## Trypanosoma cruzi C4B63_21g250 – Putative leucine-rich repeat protein

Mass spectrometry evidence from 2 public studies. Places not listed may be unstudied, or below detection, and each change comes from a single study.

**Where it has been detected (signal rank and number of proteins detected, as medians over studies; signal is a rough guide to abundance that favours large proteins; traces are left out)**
trypomastigotes [no. 460 of 2300 (1 study)]
cultured cells [no. 880 of 3200 (1 study)]
cultured cells (Trypanosoma cruzi with Rattus norvegicus) [no. 1300 of 3100 (1 study)]

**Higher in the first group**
metacyclic trypomastigotes vs epimastigotes, in Trypanosoma cruzi Sylvio X10 metacyclic trypomastigotes purified from culture vs Trypanosoma cruzi Sylvio X10 epimastigotes from axenic culture: 8.8× (n=4)
amastigotes vs epimastigotes, in Trypanosoma cruzi Sylvio X10 amastigotes purified from infected H9-C2 cardiomyocyte cultures vs Trypanosoma cruzi Sylvio X10 epimastigotes from axenic culture: 4.6× (n=4)
cell-derived trypomastigotes vs epimastigotes, in Trypanosoma cruzi Sylvio X10 cell culture-derived trypomastigotes from infected H9-C2 cardiomyocyte cultures vs Trypanosoma cruzi Sylvio X10 epimastigotes from axenic culture: 16× (n=4)